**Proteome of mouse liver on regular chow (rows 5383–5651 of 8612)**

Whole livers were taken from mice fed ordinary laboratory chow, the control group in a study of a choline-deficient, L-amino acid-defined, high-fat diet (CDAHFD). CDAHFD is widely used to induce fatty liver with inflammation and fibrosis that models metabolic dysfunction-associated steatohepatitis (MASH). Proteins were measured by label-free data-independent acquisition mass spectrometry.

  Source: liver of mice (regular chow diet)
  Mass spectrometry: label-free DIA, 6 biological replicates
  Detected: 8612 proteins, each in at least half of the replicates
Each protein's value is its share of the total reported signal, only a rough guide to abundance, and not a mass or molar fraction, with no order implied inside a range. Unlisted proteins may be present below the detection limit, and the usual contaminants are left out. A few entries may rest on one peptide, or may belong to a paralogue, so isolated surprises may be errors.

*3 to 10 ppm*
symbol	accession	protein name
2310061I04Rik	B8JJ69	RIKEN cDNA 2310061I04 gene
Abi3	Q8BYZ1	ABI gene family member 3
Abtb2	Q7TQI7	Ankyrin repeat and BTB/POZ domain-containing protein 2
Acvr1	P37172	Activin receptor type-1
Adarb1	Q91ZS8	Double-stranded RNA-specific editase 1
Adat1	Q9JHI2	tRNA-specific adenosine deaminase 1
Adgrf5	G5E8Q8	Adhesion G protein-coupled receptor F5
Afg2b	A0A7N9VSG0	ATPase family gene 2 protein homolog B
Agpat5	Q9D1E8	1-acyl-sn-glycerol-3-phosphate acyltransferase epsilon
Akap10	O88845	A-kinase anchor protein 10, mitochondrial
Alg13	Q9D8C3	UDP-N-acetylglucosamine transferase subunit ALG13
Anapc2	Q8BZQ7	Anaphase-promoting complex subunit 2
Anapc4	Q91W96	Anaphase-promoting complex subunit 4
Arhgap21	Q6DFV3	Rho GTPase-activating protein 21
Arid1b	E9Q4N7	AT-rich interactive domain-containing protein 1B
Ark2n	Q8BH50	Protein ARK2N
Armh3	Q6PD19	Armadillo-like helical domain-containing protein 3
Asb13	Q8VBX0	Ankyrin repeat and SOCS box protein 13
Atp2a3	Q64518	Sarcoplasmic/endoplasmic reticulum calcium ATPase 3
Bcat2	O35855	Branched-chain-amino-acid aminotransferase, mitochondrial
Bmp2k	Q91Z96	BMP-2-inducible protein kinase
Bnip2	O54940	BCL2/adenovirus E1B 19 kDa protein-interacting protein 2
Brat1	Q8C3R1	Integrator complex assembly factor BRAT1
Caskin2	Q8VHK1	Caskin-2
Cavin3	Q91VJ2	Caveolae-associated protein 3
Cc2d1b	Q8BRN9	Coiled-coil and C2 domain-containing protein 1B
Cdc37l1	Q9CZP7	Hsp90 co-chaperone Cdc37-like 1
Cdk18	Q04899	Cyclin-dependent kinase 18
Cfap36	Q8C6E0	Cilia- and flagella-associated protein 36
Cfhr1	Q61406	Complement factor H-related 1
Chchd5	Q9CQP3	Coiled-coil-helix-coiled-coil-helix domain-containing protein 5
Chlsn	Q9CXL3	Cholesin
Clcn2	Q9R0A1	Chloride channel protein 2
Clcn3	P51791	H(+)/Cl(-) exchange transporter 3
Cptp	Q8BS40	Ceramide-1-phosphate transfer protein
Crtc2	Q3U182	CREB-regulated transcription coactivator 2
Crygn	Q8VHL5	Gamma-crystallin N
Ctdnep1	Q3TP92	CTD nuclear envelope phosphatase 1
Ctu1	Q99J10	Cytoplasmic tRNA 2-thiolation protein 1
Cyp17a1	P27786	Steroid 17-alpha-hydroxylase/17,20 lyase
Dcun1d2	Q8BZJ7	DCN1-like protein 2
Ddx28	Q9CWT6	Probable ATP-dependent RNA helicase DDX28
Ddx56	Q9D0R4	Probable ATP-dependent RNA helicase DDX56
Dennd6a	Q8BH65	Protein DENND6A
Dhrs9	Q58NB6	Dehydrogenase/reductase SDR family member 9
Dimt1	Q9D0D4	Dimethyladenosine transferase
Dis3l	Q8C0S1	DIS3-like exonuclease 1
Dlc1	Q9R0Z9	Rho GTPase-activating protein 7
Dlgap4	B1AZP2	Disks large-associated protein 4
Dmac2	Q9D7K5	Distal membrane-arm assembly complex protein 2
Dnajc12	Q9R022	DnaJ homolog subfamily C member 12
Dnajc9	Q91WN1	DnaJ homolog subfamily C member 9
Dock6	Q8VDR9	Dedicator of cytokinesis protein 6
Dyrk1a	Q61214	Dual specificity tyrosine-phosphorylation-regulated kinase 1A
Elovl6	Q920L5	Very long chain fatty acid elongase 6
Emc9	Q9DB76	ER membrane protein complex subunit 9
Enpp2	Q9R1E6	Autotaxin
Eogt	Q8BYW9	EGF domain-specific O-linked N-acetylglucosamine transferase
Ephb4	P54761	Ephrin type-B receptor 4
Epn2	Q8CHU3	Epsin-2
Ercc2	O08811	General transcription and DNA repair factor IIH helicase subunit XPD
Ercc3	P49135	General transcription and DNA repair factor IIH helicase/translocase subunit XPB
Eri3	Q8C460	ERI1 exoribonuclease 3
Fam151b	D3YUE4	Protein FAM151B
Fam169b	Q8CHT6	Protein FAM169B
Fam20b	Q8VCS3	Glycosaminoglycan xylosylkinase
Fam8a1	Q3URQ4	Family with sequence similarity 8, member A1
Fbxo30	Q8BJL1	F-box only protein 30
Fbxo38	Q8BMI0	F-box only protein 38
Fez2	Q6TYB5	Fasciculation and elongation protein zeta-2
Fgd4	Q91ZT5	FYVE, RhoGEF and PH domain-containing protein 4
Fpgs	P48760	Folylpolyglutamate synthase, mitochondrial
Fv4	P11370	Retrovirus-related Env polyprotein from Fv-4 locus
Gab1	Q9QYY0	GRB2-associated-binding protein 1
Garem1	Q3UFT3	GRB2-associated and regulator of MAPK protein
Gatc	Q8CBY0	Glutamyl-tRNA(Gln) amidotransferase subunit C, mitochondrial
Gbp1	Q01514	Guanylate-binding protein 1
Gfod2	Q9CYH5	Glucose-fructose oxidoreductase domain-containing protein 2
Gfra1	P97785	GDNF family receptor alpha-1
Gimd1	E9PW74	GTPase IMAP family member GIMD1
Gltp	Q9JL62	Glycolipid transfer protein
Golga1	Q9CW79	Golgin subfamily A member 1
Gp1ba	O35930	Platelet glycoprotein Ib alpha chain
Gpr39	Q5U431	G-protein coupled receptor 39
Gtpbp10	Q8K013	GTP-binding protein 10
Heatr5a	Q5PRF0	HEAT repeat-containing protein 5A
Heatr6	Q6P1G0	HEAT repeat-containing protein 6
Hectd4	E9Q2E4	HECT domain E3 ubiquitin protein ligase 4
Homer1	Q9Z2Y3	Homer protein homolog 1
Hscb	Q8K3A0	Iron-sulfur cluster co-chaperone protein HscB
Ifi211	P0DOV1	Interferon-activable protein 211
Ifnar2	O35664	Interferon alpha/beta receptor 2
Ighv5-17	A0A075B5R1	Immunoglobulin heavy variable 5-17
Ighv7-3	A0A075B5R2	Immunoglobulin heavy variable 7-3
Impa2	Q91UZ5	Inositol monophosphatase 2
Ints14	Q8R3P6	Integrator complex subunit 14
Ints15	Q8BGA7	Integrator complex subunit 15
Ints6	Q6PCM2	Integrator complex subunit 6
Ints8	Q80V86	Integrator complex subunit 8
Ints9	Q8K114	Integrator complex subunit 9
Ip6k1	Q6PD10	Inositol hexakisphosphate kinase 1
Irf5	P56477	Interferon regulatory factor 5
Itga6	Q61739	Integrin alpha-6
Kctd10	Q922M3	BTB/POZ domain-containing adapter for CUL3-mediated RhoA degradation protein 3
Khdrbs3	Q9R226	KH domain-containing, RNA-binding, signal transduction-associated protein 3
Kif3b	Q61771	Kinesin-like protein KIF3B
Kptn	Q8VCX6	KICSTOR complex protein kaptin
Krr1	Q8BGA5	KRR1 small subunit processome component homolog
Lamtor2	Q9JHS3	Ragulator complex protein LAMTOR2
Lats1	Q8BYR2	Serine/threonine-protein kinase LATS1
Lbp	Q61805	Lipopolysaccharide-binding protein
Lcn2	P11672	Neutrophil gelatinase-associated lipocalin
Ldb1	P70662	LIM domain-binding protein 1
Lig3	P97386	DNA ligase 3
Lipc	P27656	Hepatic triacylglycerol lipase
Lrsam1	Q80ZI6	E3 ubiquitin-protein ligase LRSAM1
Map1lc3b	Q9CQV6	Microtubule-associated protein 1 light chain 3 beta
Mbd3	Q9Z2D8	Methyl-CpG-binding domain protein 3
Mblac1	Q8BWY4	Metallo-beta-lactamase domain-containing protein 1
Mcc	G3UW40	Mutated in colorectal cancers
Mcm3	P25206	DNA replication licensing factor MCM3
Mcm5	P49718	DNA replication licensing factor MCM5
Mdn1	J3QMC5	Midasin
Med1	Q925J9	Mediator of RNA polymerase II transcription subunit 1
Mettl1	Q9Z120	tRNA (guanine-N(7)-)-methyltransferase
Mettl16	Q9CQG2	RNA N(6)-adenosine-methyltransferase METTL16
Mettl2	Q8BMK1	tRNA N(3)-cytidine methyltransferase METTL2
Mettl9	Q9EPL4	Protein-L-histidine N-pros-methyltransferase
Mfsd3	Q5U419	Major facilitator superfamily domain-containing protein 3
Mical3	Q8CJ19	[F-actin]-monooxygenase MICAL3
Micu1	Q8VCX5	Calcium uptake protein 1, mitochondrial
Mknk1	O08605	MAP kinase-interacting serine/threonine-protein kinase 1
Mmrn1	B2RPV6	Multimerin-1
Mphosph10	Q810V0	U3 small nucleolar ribonucleoprotein protein MPP10
Mpo	P11247	Myeloperoxidase
Mre11	Q61216	Double-strand break repair protein MRE11
Mrm3	Q5ND52	rRNA methyltransferase 3, mitochondrial
Mrpl33	Q9CQP0	Large ribosomal subunit protein bL33m
Msh6	P54276	DNA mismatch repair protein Msh6
Mta1	Q8K4B0	Metastasis-associated protein MTA1
Mthfd1l	Q3V3R1	Monofunctional C1-tetrahydrofolate synthase, mitochondrial
Mtmr12	Q80TA6	Myotubularin-related protein 12
Mtmr9	Q9Z2D0	Myotubularin-related protein 9
Nat8f7/Nat8f3	E0CYR6	N-acetyltransferase family 8 member 7
Ncdn	Q9Z0E0	Neurochondrin
Nck2	O55033	Cytoplasmic protein NCK2
Nckipsd	Q9ESJ4	NCK-interacting protein with SH3 domain
Ncoa4	Q5U4H9	Nuclear receptor coactivator 4
Ncor1	Q60974	Nuclear receptor corepressor 1
Ndc1	Q8VCB1	Nucleoporin NDC1
Neo1	P97798	Neogenin
Ngdn	Q9DB96	Neuroguidin
Niban2	Q8R1F1	Protein Niban 2
Noa1	Q9JJG9	Nitric oxide-associated protein 1
Noc4l	Q8BHY2	Nucleolar complex protein 4 homolog
Nol8	Q3UHX0	Nucleolar protein 8
Nrp1	P97333	Neuropilin-1
Nsa2	Q9CR47	Ribosome biogenesis protein NSA2 homolog
Ntan1	Q64311	Protein N-terminal asparagine amidohydrolase
Ntpcr	Q9CQA9	Cancer-related nucleoside-triphosphatase homolog
Nubp1	Q9R060	Cytosolic Fe-S cluster assembly factor NUBP1
Osgepl1	Q6PEB4	tRNA N6-adenosine threonylcarbamoyltransferase, mitochondrial
Paox	Q8C0L6	Peroxisomal N(1)-acetyl-spermine/spermidine oxidase
Patj	Q63ZW7	InaD-like protein
Pbrm1	Q8BSQ9	Protein polybromo-1
Pcsk6	F6XJP7	Proprotein convertase subtilisin/kexin type 6
Pgm5	Q8BZF8	Phosphoglucomutase-like protein 5
Phf2	Q9WTU0	Lysine-specific demethylase PHF2
Phospho2	Q9D9M5	Pyridoxal phosphate phosphatase PHOSPHO2
Pi4k2b	Q8CBQ5	Phosphatidylinositol 4-kinase type 2-beta
Pip4p2	Q9CZX7	Type 2 phosphatidylinositol 4,5-bisphosphate 4-phosphatase
Plscr1	Q9JJ00	Phospholipid scramblase 1
Pold2	O35654	DNA polymerase delta subunit 2
Pold3	Q9EQ28	DNA polymerase delta subunit 3
Pole3	Q9JKP7	DNA polymerase epsilon subunit 3
Polg2	Q9QZM2	DNA polymerase subunit gamma-2
Polr1d	P97304	DNA-directed RNA polymerases I and III subunit RPAC2
Polr2m	Q6P6I6	DNA-directed RNA polymerase II subunit GRINL1A
Polrmt	Q8BKF1	DNA-directed RNA polymerase, mitochondrial
Ppp1r18	Q8BQ30	Phostensin
Ppp1r37	Q8BKR5	Protein phosphatase 1 regulatory subunit 37
Prepl	Q8C167	Prolyl endopeptidase-like
Prorp	Q8JZY4	Mitochondrial ribonuclease P catalytic subunit
Prrc2b	Q7TPM1	Protein PRRC2B
Ptcd1	Q8C2E4	Pentatricopeptide repeat-containing protein 1, mitochondrial
Ptpn2	Q06180	Tyrosine-protein phosphatase non-receptor type 2
Ptprg	Q05909	Receptor-type tyrosine-protein phosphatase gamma
Q91WD4	Q91WD4	UPF0415 protein C7orf25 homolog
Rab13	Q9DD03	Ras-related protein Rab-13
Rad50	P70388	DNA repair protein RAD50
Rae1	Q8C570	mRNA export factor
Rasa3	Q60790	Ras GTPase-activating protein 3
Rcl1	Q9JJT0	RNA 3'-terminal phosphate cyclase-like protein
Rnaseh2a	Q9CWY8	Ribonuclease H2 subunit A
Rnf113a2	Q14B01	Ring finger protein 113A2
Rnf121	Q8R1Z9	E3 ubiquitin ligase Rnf121
Rnf135	Q9CWS1	E3 ubiquitin-protein ligase RNF135
Rnf141	Q99MB7	RING finger protein 141
Saal1	Q9D2C2	Protein SAAL1
Sc5d	O88822	Lathosterol oxidase
Sdcbp	O08992	Syntenin-1
Sf3b5	Q923D4	Splicing factor 3B subunit 5
Sfxn3	Q91V61	Sideroflexin-3
Sh3d19	Q91X43	SH3 domain-containing protein 19
Shroom1	Q5SX79	Protein Shroom1
Sipa1l1	Q8C0T5	Signal-induced proliferation-associated 1-like protein 1
Slc12a2	P55012	Solute carrier family 12 member 2
Slc22a3	Q9WTW5	Solute carrier family 22 member 3
Slc27a1	Q60714	Long-chain fatty acid transport protein 1
Slc35b3	Q922Q5	Adenosine 3'-phospho 5'-phosphosulfate transporter 2
Slc46a1	Q6PEM8	Proton-coupled folate transporter
Slc47a1	Q8K0H1	Multidrug and toxin extrusion protein 1
Smad4	P97471	Mothers against decapentaplegic homolog 4
Snx15	Q91WE1	Sorting nexin-15
Snx8	Q8CFD4	Sorting nexin-8
Spin1	Q61142	Spindlin-1
Spp2	Q8K1I3	Secreted phosphoprotein 24
Sptlc1	O35704	Serine palmitoyltransferase 1
Stard3nl	Q9DCI3	STARD3 N-terminal-like protein
Sugp1	Q8CH02	SURP and G-patch domain-containing protein 1
Syngr2	O55101	Synaptogyrin-2
Synpo	Q8CC35	Synaptopodin
Tacc2	Q9JJG0	Transforming acidic coiled-coil-containing protein 2
Tgoln1	Q62313	Trans-Golgi network integral membrane protein 1
Them6	Q80ZW2	Protein THEM6
Tiam2	Q6ZPF3	Rho guanine nucleotide exchange factor TIAM2
Tmem102	Q3UPR7	Transmembrane protein 102
Tmem41b	Q8K1A5	Transmembrane protein 41B
Tmem62	Q8BXJ9	Transmembrane protein 62
Tmppe	D3Z286	Transmembrane protein with metallophosphoesterase domain
Tnfaip8l1	Q8K288	Tumor necrosis factor alpha-induced protein 8-like protein 1
Tnrc6b	Q8BKI2	Trinucleotide repeat-containing gene 6B protein
Tpst1	O70281	Protein-tyrosine sulfotransferase 1
Traf2	P39429	TNF receptor-associated factor 2
Trappc9	Q3U0M1	Trafficking protein particle complex subunit 9
Trim33	Q99PP7	E3 ubiquitin-protein ligase TRIM33
Trmt6	Q8CE96	tRNA (adenine(58)-N(1))-methyltransferase non-catalytic subunit TRM6
Trp53i11	Q4QQM4	Tumor protein p53-inducible protein 11
Trp53rka	Q5U452	non-specific serine/threonine protein kinase
Tsku	Q8CBR6	Tsukushi
Ttc33	Q9D6K7	Tetratricopeptide repeat protein 33
Tut4	B2RX14	Terminal uridylyltransferase 4
Twsg1	Q9EP52	Twisted gastrulation protein homolog 1
Txndc11	Q8K2W3	Thioredoxin domain-containing protein 11
Txnip	Q8BG60	Thioredoxin-interacting protein
Tyw5	A2RSX7	tRNA wybutosine-synthesizing protein 5
Urb2	E9Q7L1	URB2 ribosome biogenesis 2 homolog (S. cerevisiae)
Usf1	Q61069	Upstream stimulatory factor 1
Usp40	Q8BWR4	Ubiquitin carboxyl-terminal hydrolase 40
Utp14a	Q640M1	U3 small nucleolar RNA-associated protein 14 homolog A
Vamp3	P63024	Vesicle-associated membrane protein 3
Vps37c	Q8R105	Vacuolar protein sorting-associated protein 37C
Vti1a	O89116	Vesicle transport through interaction with t-SNAREs homolog 1A
Wdr4	Q9EP82	tRNA (guanine-N(7)-)-methyltransferase non-catalytic subunit WDR4
Wdr41	Q3UDP0	WD repeat-containing protein 41
Wdr46	Q9Z0H1	WD repeat-containing protein 46
Wdr89	Q9D0R9	WD repeat-containing protein 89
Wipf2	Q6PEV3	WAS/WASL-interacting protein family member 2
Wtap	Q9ER69	Pre-mRNA-splicing regulator WTAP
Xrcc1	Q60596	DNA repair protein XRCC1
Xrcc4	Q924T3	DNA repair protein XRCC4
Ybx3	Q9JKB3	Y-box-binding protein 3
Zdhhc20	Q5Y5T1	Palmitoyltransferase ZDHHC20
Zfyve16	Q80U44	Zinc finger FYVE domain-containing protein 16
Zfyve21	Q8VCM3	Zinc finger FYVE domain-containing protein 21
Zmiz2	Q8CIE2	Zinc finger MIZ domain-containing protein 2
Znf512	Q69Z99	Zinc finger protein 512
Znf593	Q9DB42	Zinc finger protein 593
Zyg11b	Q3UFS0	Protein zyg-11 homolog B